**Arabidopsis thaliana At5g61970, Signal recognition particle subunit SRP68 [AT5G61970]**

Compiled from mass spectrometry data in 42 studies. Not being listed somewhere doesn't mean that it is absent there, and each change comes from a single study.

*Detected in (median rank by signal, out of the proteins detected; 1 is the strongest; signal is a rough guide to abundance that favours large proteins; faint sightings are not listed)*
- seed — rank 1400 of 7800 (1 study)
- cell suspension culture — rank 1200 of 4800 (1 study)
- embryo — rank 770 of 1900 (1 study)
- root — rank 1700 of 7100 (4 studies, 1500 to 3900)
- mature pollen — rank 1400 of 3700 (1 study)
- seedling — rank 1600 of 4700 (12 studies, middle half 1300 to 2200)
- cultured cells — rank 1700 of 3500 (3 studies, 1300 to 2300)
- leaf — rank 1900 of 4300 (1 study)
- whole plant — rank 2200 of 4600 (5 studies, 1100 to 2500)
- shoot — rank 2200 of 4800 (4 studies, 1300 to 3400)
- dry seed — rank 1800 of 2800 (1 study)
- leaf epidermis (Arabidopsis thaliana with Fusarium graminearum) — rank 2300 of 3600 (1 study)
- rosette — rank 2600 of 4600 (2 studies, 2500 to 2700)

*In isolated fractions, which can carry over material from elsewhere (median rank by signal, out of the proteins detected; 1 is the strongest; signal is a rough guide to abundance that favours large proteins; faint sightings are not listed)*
- leaf, cell wall — rank 91 of 2300 (1 study)
- seed, polysomes — rank 710 of 5300 (1 study)
- seed, monosomes — rank 810 of 6300 (1 study)
- root, plasma membrane — rank 930 of 4800 (1 study)
- chloroplasts — rank 950 of 3700 (1 study)
- cell suspension culture, soluble fraction — rank 1400 of 6000 (1 study)

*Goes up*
- leaves of 28-day-old Arabidopsis thaliana plants; pNHP1 line vs wild type: 1.6-fold (n=3)
- leaves of 28-day-old Arabidopsis thaliana plants; pNHP2 line vs wild type: 1.6-fold (n=3)

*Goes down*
- seeds of Arabidopsis thaliana accession Cvi-0; imbibed (48 h) vs after-ripened seeds, monosomal fraction: 2.8-fold (n=3)
- Arabidopsis thaliana Col-0 plants; carbon starvation vs control with carbon: 1.7-fold (n=4)
- Arabidopsis thaliana Col-0 plants; nitrogen starvation vs control with nitrogen: 1.7-fold (n=4)
- Arabidopsis thaliana plants; nitrogen starvation vs control with nitrogen, in atg7 knockout: 1.7-fold (n=4)
- Arabidopsis thaliana plants; carbon starvation vs control with carbon, in atg8 nine-gene mutant: 2.8-fold (n=4)
- Arabidopsis thaliana plants; nitrogen starvation vs control with nitrogen, in atg8 nine-gene mutant: 1.7-fold (n=4)

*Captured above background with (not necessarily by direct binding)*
- anti-HA immunoprecipitates from Arabidopsis thaliana seedlings; 3HA-FBW2 pull-down vs Col-0 control: 6.1-fold (n=4)
- anti-HA immunoprecipitates from Arabidopsis thaliana seedlings; 3HA-FBW2 pull-down in ago1-27 mutant vs Col-0 control: 7.9-fold (n=4)
- streptavidin pull-downs from biotin-treated rhm1-1 mutant seedlings expressing TurboID-YFP-LTI6b vs streptavidin pull-downs from biotin-treated rhm1-1 mutant seedlings without TurboID construct; TurboID-YFP-LTI6b pull-down vs untagged rhm1-1 background: 4.8-fold (n=3)

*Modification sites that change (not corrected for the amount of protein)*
- K193 ubiquitination (K-ε-GG) (AT5G61970): 10-day-old Arabidopsis thaliana seedlings; dexamethasone (10 µM, 6 h, VND7 induction) vs mock, in VND7-VP16-GR line: quantified only in VND7 DEX (n=4)
- K248 ubiquitination (K-ε-GG) (AT5G61970): 10-day-old Arabidopsis thaliana seedlings; dexamethasone (10 µM, 6 h, VND7 induction) vs mock, in VND7-VP16-GR line: quantified only in VND7 DEX (n=4)